== CAPZA2 F-actin-capping protein subunit alpha-2, Felis catus ==

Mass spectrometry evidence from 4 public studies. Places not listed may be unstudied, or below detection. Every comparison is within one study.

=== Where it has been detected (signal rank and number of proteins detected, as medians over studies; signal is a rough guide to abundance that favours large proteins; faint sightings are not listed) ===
  skeletal muscle  rank 71 of 2100 (1 study)
  connective tissue  rank 460 of 1800 (1 study)
  renal cortex  rank 660 of 2600 (1 study)
  brain  rank 490 of 1300 (1 study)
  renal medulla  rank 730 of 2400 (1 study)
  oocytes  rank 1800 of 3200 (1 study)